# Bos taurus LSAMP Limbic system associated membrane protein

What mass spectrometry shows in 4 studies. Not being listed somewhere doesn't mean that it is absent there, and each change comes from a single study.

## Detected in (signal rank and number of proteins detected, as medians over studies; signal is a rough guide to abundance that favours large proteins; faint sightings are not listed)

• arcuate nucleus: #360 of 4300 (1 study)
• cerebral cortex: #360 of 1200 (1 study)

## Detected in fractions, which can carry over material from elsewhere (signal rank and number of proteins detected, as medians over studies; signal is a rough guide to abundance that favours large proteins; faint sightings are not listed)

• rod outer segments, membranes: #67 of 2900 (1 study)
• lens cortex, insoluble fraction: #200 of 1200 (1 study)

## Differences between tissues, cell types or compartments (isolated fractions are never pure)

• outer cortex region 1 vs outer cortex region 2 — insoluble fraction of lens cortex fiber cells from bovine lenses — 2.6× lower (n=4)
• outer cortex region 2 vs inner cortex — insoluble fraction of lens cortex fiber cells from bovine lenses — 3.1× higher (n=4)